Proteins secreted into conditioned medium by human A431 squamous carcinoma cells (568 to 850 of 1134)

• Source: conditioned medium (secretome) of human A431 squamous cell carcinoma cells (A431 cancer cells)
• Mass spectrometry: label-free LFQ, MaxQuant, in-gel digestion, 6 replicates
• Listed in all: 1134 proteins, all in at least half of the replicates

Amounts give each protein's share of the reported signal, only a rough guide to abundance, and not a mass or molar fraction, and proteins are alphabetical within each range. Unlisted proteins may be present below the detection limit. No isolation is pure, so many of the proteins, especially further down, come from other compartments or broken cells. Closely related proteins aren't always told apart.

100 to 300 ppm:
Symbol	Protein	Usual location
ACO2	Aconitate hydratase, mitochondrial	mitochondrion
ACOT7	Cytosolic acyl coenzyme A thioester hydrolase	cytoplasm and cytosol
ADA	Adenosine deaminase	cell membrane and cell junction
ADAM15	Disintegrin and metalloproteinase domain-containing protein 15	endomembrane system and cell junction
AIMP1	Aminoacyl tRNA synthase complex-interacting multifunctional protein 1	nucleus and cytoplasm
ALDH9A1	4-trimethylaminobutyraldehyde dehydrogenase	cytoplasm and cytosol
ARCN1	Coatomer subunit delta	cytoplasm and Golgi
ARPC1B	Actin-related protein 2/3 complex subunit 1B	cytoplasm and cytoskeleton
ATP5F1B	ATP synthase F(1) complex subunit beta, mitochondrial	mitochondrion
B3GAT3	Galactosylgalactosylxylosylprotein 3-beta-glucuronosyltransferase 3	Golgi
B4GALT5	Beta-1,4-galactosyltransferase 5	Golgi
BCCIP	BRCA2 and CDKN1A-interacting protein	nucleus and cytoplasm
BLMH	Bleomycin hydrolase	cytoplasm and cytoplasmic granule
BTD	Biotinidase	secreted and extracellular space
BZW2	eIF5-mimic protein 1	cytoplasm
C1QBP	Complement component 1 Q subcomponent-binding protein, mitochondrial	mitochondrion and nucleus
CALM1	Calmodulin	
CALU	Calumenin	endoplasmic reticulum and Golgi
CANX	Calnexin	endoplasmic reticulum and mitochondrion
CAPG	Macrophage-capping protein	nucleus and cytoplasm
CAPN2	Calpain-2 catalytic subunit	cytoplasm and cell membrane
CAPRIN1	Caprin-1	cytoplasm and cytoplasmic ribonucleoprotein granule
CAPZA2	F-actin-capping protein subunit alpha-2	
CARS1	Cysteine--tRNA ligase, cytoplasmic	cytoplasm
CHORDC1	Cysteine and histidine-rich domain-containing protein 1	
CLN5	Bis(monoacylglycero)phosphate synthase CLN5	lysosome and membrane
CMPK1	UMP-CMP kinase	nucleus and cytoplasm
CNN3	Calponin-3	
COL17A1	Collagen alpha-1(XVII) chain	cell junction and hemidesmosome
COPE	Coatomer subunit epsilon	cytoplasm and Golgi
COPG1	Coatomer subunit gamma-1	cytoplasm and Golgi
CORO1B	Coronin-1B	cytoplasm and cytoskeleton
CPE	Carboxypeptidase E	cytoplasmic vesicle and secretory vesicle
DAZAP1	DAZ-associated protein 1	cytoplasm and nucleus
DDX17	Probable ATP-dependent RNA helicase DDX17	nucleus and nucleolus
DSP	Desmoplakin	cell junction and desmosome
DYNLL2	Dynein light chain 2, cytoplasmic	cytoplasm and cytoskeleton
EFNA1	Ephrin-A1	cell membrane and secreted
EIF3C	Eukaryotic translation initiation factor 3 subunit C	cytoplasm
EIF3D	Eukaryotic translation initiation factor 3 subunit D	cytoplasm
EIF3I	Eukaryotic translation initiation factor 3 subunit I	cytoplasm
EIF3M	Eukaryotic translation initiation factor 3 subunit M	cytoplasm
EIF4A2	Eukaryotic initiation factor 4A-II	
EIF4G1	Eukaryotic translation initiation factor 4 gamma 1	cytoplasm and nucleus
EML2	Echinoderm microtubule-associated protein-like 2	cytoplasm and cytoskeleton
EPCAM	Epithelial cell adhesion molecule	lateral cell membrane and cell junction
EPHB2	Ephrin type-B receptor 2	cell membrane and cell projection
EXOC3L4	Exocyst complex component 3-like protein 4	
EXTL2	Exostosin-like 2	endoplasmic reticulum and secreted
FAM3C	Protein FAM3C	secreted and cytoplasmic vesicle
FARSB	Phenylalanine--tRNA ligase beta subunit	cytoplasm
FEN1	Flap endonuclease 1	nucleus and nucleolus
FUCA1	Tissue alpha-L-fucosidase	lysosome
FUS	RNA-binding protein FUS	nucleus
GALNT18	Polypeptide N-acetylgalactosaminyltransferase 18	Golgi
GALNT6	Polypeptide N-acetylgalactosaminyltransferase 6	Golgi
GLO1	Lactoylglutathione lyase	
GNPTG	N-acetylglucosamine-1-phosphotransferase subunit gamma	secreted and Golgi
GOLM1	Golgi membrane protein 1	Golgi
GUSB	Beta-glucuronidase	lysosome
HNRNPA3	Heterogeneous nuclear ribonucleoprotein A3	nucleus
HS3ST1	Heparan sulfate glucosamine 3-O-sulfotransferase 1	Golgi
HSPA13	Heat shock 70 kDa protein 13	microsome and endoplasmic reticulum
IARS1	Isoleucine--tRNA ligase, cytoplasmic	cytoplasm and cytosol
IDE	Insulin-degrading enzyme	cytoplasm and cytosol
IL1RN	Interleukin-1 receptor antagonist protein	secreted and cytoplasm
IMPDH2	Inosine-5'-monophosphate dehydrogenase 2	cytoplasm and nucleus
KCTD12	BTB/POZ domain-containing protein KCTD12	presynaptic cell membrane and postsynaptic cell membrane
KRT2	Keratin, type II cytoskeletal 2 epidermal	cytoplasm
KTN1	Kinectin	endoplasmic reticulum
LMNB2	Lamin-B2	nucleus
LOXL2	Lysyl oxidase homolog 2	secreted and extracellular space
LTBP2	Latent-transforming growth factor beta-binding protein 2	secreted and extracellular space
LY75	Lymphocyte antigen 75	membrane
MACROH2A1	Core histone macro-H2A.1	nucleus and chromosome
MAPK1	Mitogen-activated protein kinase 1	cytoplasm and cytoskeleton
MBTPS1	Membrane-bound transcription factor site-1 protease	endoplasmic reticulum and Golgi
MMP1	Interstitial collagenase	secreted and extracellular space
MYL6	Myosin light polypeptide 6	
NAXE	NAD(P)H-hydrate epimerase	mitochondrion and secreted
NDST1	Bifunctional heparan sulfate N-deacetylase/N-sulfotransferase 1	Golgi
NECTIN2	Nectin-2	cell membrane
NIBAN2	Protein Niban 2	cytoplasm and cytosol
NOMO1/NOMO3/NOMO2	BOS complex subunit NOMO1	endoplasmic reticulum
NRP1	Neuropilin-1	
NSFL1C	NSFL1 cofactor p47	nucleus and Golgi
NUTF2	Nuclear transport factor 2	cytoplasm and cytosol
OAT	Ornithine aminotransferase, mitochondrial	mitochondrion
OLFML2A	Olfactomedin-like protein 2A	secreted
PEPD	Xaa-Pro dipeptidase	
PLA2G15	Lysosomal phospholipase A and acyltransferase	lysosome and secreted
PLBD2	Putative phospholipase B-like 2	lysosome
PLS1	Plastin-1	cytoplasm and cell projection
PREP	Prolyl endopeptidase	cytoplasm
PRMT5	Protein arginine N-methyltransferase 5	cytoplasm and nucleus
PRNP	Major prion protein	cell membrane and Golgi
PSMD11	26S proteasome non-ATPase regulatory subunit 11	nucleus and cytoplasm
PSME3	Proteasome activator complex subunit 3	nucleus and cytoplasm
PTGFRN	Prostaglandin F2 receptor negative regulator	endoplasmic reticulum and Golgi
PUF60	Poly(U)-binding-splicing factor PUF60	nucleus
RAC1/RAC3/RAC2	Ras-related C3 botulinum toxin substrate 1	cell membrane and melanosome
RANGAP1	Ran GTPase-activating protein 1	cytoplasm and nucleus
RNASET2	Ribonuclease T2	secreted and lysosome
RO60	RNA-binding protein RO60	cytoplasm
RPL22	Large ribosomal subunit protein eL22	cytoplasm
RPLP1	Large ribosomal subunit protein P1	
RPLP2	Large ribosomal subunit protein P2	
RPS18	Small ribosomal subunit protein uS13	cytoplasm
RPS20	Small ribosomal subunit protein uS10	cytoplasm
RPS28	Small ribosomal subunit protein eS28	cytoplasm and cytosol
RPS8	Small ribosomal subunit protein eS8	cytoplasm and membrane
SCPEP1	Retinoid-inducible serine carboxypeptidase	secreted
SEC23B	Protein transport protein Sec23B	cytoplasmic vesicle and copii-coated vesicle membrane
SEPTIN11	Septin-11	cytoplasm and cytoskeleton
SEPTIN7	Septin-7	cytoplasm and chromosome
SEPTIN9	Septin-9	cytoplasm and cytoskeleton
SHMT2	Serine hydroxymethyltransferase, mitochondrial	mitochondrion and cytoplasm
SKP1	S-phase kinase-associated protein 1	
SUMF2	Inactive C-alpha-formylglycine-generating enzyme 2	endoplasmic reticulum
TNFRSF21	Tumor necrosis factor receptor superfamily member 21	cell membrane
TOR1B	Torsin-1B	endoplasmic reticulum and nucleus
TPR	Nucleoprotein TPR	nucleus and nuclear pore complex
TWSG1	Twisted gastrulation protein homolog 1	secreted
TXNDC17	Thioredoxin domain-containing protein 17	cytoplasm
TXNL1	Thioredoxin-like protein 1	cytoplasm and nucleus
U2AF2	Splicing factor U2AF 65 kDa subunit	nucleus
UBE2D3/UBE2D2	Ubiquitin-conjugating enzyme E2 D3	cell membrane and endosome membrane
UBE2L3	Ubiquitin-conjugating enzyme E2 L3	nucleus and cytoplasm
UBE2V1/UBE2V2	Ubiquitin-conjugating enzyme E2 variant 1	nucleus
UCHL3	Ubiquitin carboxyl-terminal hydrolase isozyme L3	cytoplasm
VEGFA	Vascular endothelial growth factor A, long form	cytoplasm and nucleus
WDR12	Ribosome biogenesis protein WDR12	nucleus and nucleolus
XPNPEP1	Xaa-Pro aminopeptidase 1	cytoplasm and cytosol
XPO1	Exportin-1	cytoplasm and nucleus

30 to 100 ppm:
Gene name	Description	Usual location
ACP1	Low molecular weight phosphotyrosine protein phosphatase	cytoplasm
ACP5	Tartrate-resistant acid phosphatase type 5	lysosome
ACTL6A	Actin-like protein 6A	nucleus
ACYP1	Acylphosphatase-1	
ADAM17	Disintegrin and metalloproteinase domain-containing protein 17	cell membrane
ADAM9	Disintegrin and metalloproteinase domain-containing protein 9	cell membrane and secreted
ALDH16A1	Aldehyde dehydrogenase family 16 member A1	
AP2A1	AP-2 complex subunit alpha-1	cell membrane and membrane
ARPC3	Actin-related protein 2/3 complex subunit 3	cytoplasm and cytoskeleton
ASAH1	Acid ceramidase	lysosome and secreted
B4GALT4	Beta-1,4-galactosyltransferase 4	Golgi and secreted
BROX	BRO1 domain-containing protein BROX	nucleus
BSG	Basigin	melanosome and cell membrane
CAB39	Calcium-binding protein 39	cytoplasm
CAPNS1	Calpain small subunit 1	cytoplasm and cell membrane
CCDC25	Coiled-coil domain-containing protein 25	cell membrane and endomembrane system
CDC37	Hsp90 co-chaperone Cdc37	cytoplasm
CELSR2	Cadherin EGF LAG seven-pass G-type receptor 2	cell membrane
CHST11	Carbohydrate sulfotransferase 11	Golgi
CLIC4	Chloride intracellular channel protein 4	cytoplasm and cytoskeleton
CLUH	Clustered mitochondria protein homolog	cytoplasm and cytoplasmic granule
CPA4	Carboxypeptidase A4	secreted
CREG1	Protein CREG1	secreted
CRKL	Crk-like protein	
CS	Citrate synthase, mitochondrial	mitochondrion
CSDE1	Cold shock domain-containing protein E1	cytoplasm and stress granule
CST6	Cystatin-M	secreted
CTNNB1	Catenin beta-1	cytoplasm and nucleus
DDX1	ATP-dependent RNA helicase DDX1	nucleus and cytoplasm
DDX21	Nucleolar RNA helicase 2	nucleus and nucleolus
DDX6	Probable ATP-dependent RNA helicase DDX6	cytoplasm and p-body
DHX15	ATP-dependent RNA helicase DHX15	nucleus and nucleolus
DLK2	Protein delta homolog 2	membrane
DLST	Dihydrolipoyllysine-residue succinyltransferase component of 2-oxoglutarate dehydrogenase complex, mitochondrial	mitochondrion and nucleus
DNAJC8	DnaJ homolog subfamily C member 8	nucleus
DNPH1	5-hydroxymethyl-dUMP N-hydrolase	cytoplasm and nucleus
EEF1B2	Elongation factor 1-beta	
EFTUD2	116 kDa U5 small nuclear ribonucleoprotein component	nucleus
EIF3F	Eukaryotic translation initiation factor 3 subunit F	cytoplasm
EIF4A3	Eukaryotic initiation factor 4A-III	nucleus and cytoplasm
EIF4H	Eukaryotic translation initiation factor 4H	cytoplasm and perinuclear region
ELAVL1	ELAV-like protein 1	cytoplasm and nucleus
ENO2	Gamma-enolase	cytoplasm and cell membrane
EPHA1	Ephrin type-A receptor 1	cell membrane
ERO1A	ERO1-like protein alpha	endoplasmic reticulum and Golgi
EWSR1	RNA-binding protein EWS	nucleus and cytoplasm
F11R	Junctional adhesion molecule A	cell junction and tight junction
FAH	Fumarylacetoacetase	
FKBP3	Peptidyl-prolyl cis-trans isomerase FKBP3	nucleus
FURIN	Furin	Golgi and cell membrane
GALNS	N-acetylgalactosamine-6-sulfatase	lysosome
GBP1	Guanylate-binding protein 1	cytoplasmic vesicle membrane and Golgi
GFUS	GDP-L-fucose synthase	
GLB1	Beta-galactosidase	lysosome and cytoplasm
GRHPR	Glyoxylate reductase/hydroxypyruvate reductase	
GYG1	Glycogenin-1	cytoplasm and nucleus
HMGB2	High mobility group protein B2	nucleus and chromosome
HNRNPDL	Heterogeneous nuclear ribonucleoprotein D-like	nucleus and cytoplasm
HNRNPUL1	Heterogeneous nuclear ribonucleoprotein U-like protein 1	nucleus
HSPBP1	Hsp70-binding protein 1	
IGSF3	Immunoglobulin superfamily member 3	membrane
IPO9	Importin-9	cytoplasm and nucleus
ISOC1	Isochorismatase domain-containing protein 1	
ITGA6	Integrin alpha-6	cell membrane
ITGB1	Integrin beta-1	cell membrane and cell projection
ITGB4	Integrin beta-4	cell membrane and cell junction
JAG1	Protein jagged-1	membrane and cell membrane
KHDRBS1	KH domain-containing, RNA-binding, signal transduction-associated protein 1	nucleus and cytoplasm
KLK11	Kallikrein-11	secreted and Golgi
KLK8	Kallikrein-8	secreted and cytoplasm
KPNA3	Importin subunit alpha-4	cytoplasm and nucleus
KRT14/KRT17/KRT16	Keratin, type I cytoskeletal 14	cytoplasm and nucleus
KRT18	Keratin, type I cytoskeletal 18	nucleus and cytoplasm
LAMP1	Lysosome-associated membrane glycoprotein 1	lysosome and endosome membrane
LRP11	Low-density lipoprotein receptor-related protein 11	membrane
LYPD3	Ly6/PLAUR domain-containing protein 3	cell membrane
MAPK15	Mitogen-activated protein kinase 15	cytoplasm and cytoskeleton
MESD	LRP chaperone MESD	endoplasmic reticulum
METRNL	Meteorin-like protein	secreted
MFGE8	Lactadherin	membrane and secreted
MGAT1	Alpha-1,3-mannosyl-glycoprotein 2-beta-N-acetylglucosaminyltransferase	Golgi and cytoplasm
MIX23	Protein MIX23	
MTPN	Myotrophin	cytoplasm and nucleus
MYG1	MYG1 exonuclease	nucleus and nucleoplasm
NANS	N-acetylneuraminate-9-phosphate synthase	
NECTIN4	Nectin-4	cell membrane and cell junction
NFASC	Neurofascin	cell membrane and cell junction
NLN	Neurolysin, mitochondrial	mitochondrion and cytoplasm
NQO2	Ribosyldihydronicotinamide dehydrogenase [quinone]	cytoplasm
NRDC	Nardilysin	mitochondrion and cell projection
PACSIN2	Protein kinase C and casein kinase substrate in neurons protein 2	cytoplasm and cytoskeleton
PGM3	Phosphoacetylglucosamine mutase	
PGP	Glycerol-3-phosphate phosphatase	
PLRG1	Pleiotropic regulator 1	nucleus
PNPO	Pyridoxine-5'-phosphate oxidase	
POFUT1	GDP-fucose protein O-fucosyltransferase 1	endoplasmic reticulum
PPAT	Amidophosphoribosyltransferase	
PPIC	Peptidyl-prolyl cis-trans isomerase C	cytoplasm
PROCR	Endothelial protein C receptor	membrane
PRPS1/PRPS1L1/PRPS2	Ribose-phosphate pyrophosphokinase 1	
PRSS23	Serine protease 23	secreted
PRSS8	Prostasin	cell membrane and secreted
PSMD1	26S proteasome non-ATPase regulatory subunit 1	
PSMD3	26S proteasome non-ATPase regulatory subunit 3	
PTGES3	Prostaglandin E synthase 3	cytoplasm
PTGR1	Prostaglandin reductase 1	cytoplasm
PTPA	Serine/threonine-protein phosphatase 2A activator	cytoplasm and nucleus
PTPRS	Receptor-type tyrosine-protein phosphatase S	cell membrane and cell projection
RAB2A	Ras-related protein Rab-2A	endoplasmic reticulum and melanosome
RAB5C/RAB5B	Ras-related protein Rab-5C	cell membrane and early endosome membrane
RBM8A	RNA-binding protein 8A	nucleus and cytoplasm
RCC1	Regulator of chromosome condensation	nucleus and chromosome
RHOC	Rho-related GTP-binding protein RhoC	cell membrane and cleavage furrow
RIDA	2-iminobutanoate/2-iminopropanoate deaminase	cytoplasm and nucleus
RPL11	Large ribosomal subunit protein uL5	nucleus and nucleolus
RPL27	Large ribosomal subunit protein eL27	cytoplasm and cytosol
RPL7	Large ribosomal subunit protein uL30	cytoplasm
RPS15A	Small ribosomal subunit protein uS8	cytoplasm and nucleus
RPS19	Small ribosomal subunit protein eS19	cytoplasm and nucleus
RPS25	Small ribosomal subunit protein eS25	cytoplasm
RPS5	Small ribosomal subunit protein uS7	cytoplasm and nucleus
SAFB/SAFB2	Scaffold attachment factor B1	nucleus
SEMA3B	Semaphorin-3B	secreted and endoplasmic reticulum
SF3A3	Splicing factor 3A subunit 3	nucleus
SMS	Spermine synthase	
SNRPD2	Small nuclear ribonucleoprotein Sm D2	cytoplasm and cytosol
SNRPN/SNRPB	Small nuclear ribonucleoprotein-associated protein N	nucleus
SNU13	NHP2-like protein 1	nucleus and nucleolus
SSBP1	Single-stranded DNA-binding protein, mitochondrial	mitochondrion
SSRP1	FACT complex subunit SSRP1	nucleus and nucleolus
STK24	Serine/threonine-protein kinase 24	cytoplasm and nucleus
TACSTD2	Tumor-associated calcium signal transducer 2	membrane
TATDN1	Deoxyribonuclease TATDN1	nucleus
TBL1XR1/TBL1Y/TBL1X	F-box-like/WD repeat-containing protein TBL1XR1	nucleus
TGFBR3	Transforming growth factor beta receptor type 3	cell membrane and secreted
TMPO	Lamina-associated polypeptide 2, isoforms beta/gamma	nucleus and cytoplasm
TRAP1	Heat shock protein 75 kDa, mitochondrial	mitochondrion
TUBA1C	Tubulin alpha-1C chain	cytoplasm and cytoskeleton
TWF1	Twinfilin-1	cytoplasm and cytoskeleton
TWF2	Twinfilin-2	cytoplasm and cytoskeleton
UBA2	SUMO-activating enzyme subunit 2	cytoplasm and nucleus
UBE2K	Ubiquitin-conjugating enzyme E2 K	cytoplasm
UBE2M	NEDD8-conjugating enzyme Ubc12	
UGGT1	UDP-glucose:glycoprotein glucosyltransferase 1	endoplasmic reticulum
USP7	Ubiquitin carboxyl-terminal hydrolase 7	nucleus and cytoplasm
VAPA	Vesicle-associated membrane protein-associated protein A	endoplasmic reticulum and cell membrane
VPS26A	Vacuolar protein sorting-associated protein 26A	cytoplasm and endosome membrane
XPOT	Exportin-T	nucleus and cytoplasm
YARS1	Tyrosine--tRNA ligase, cytoplasmic	cytoplasm and nucleus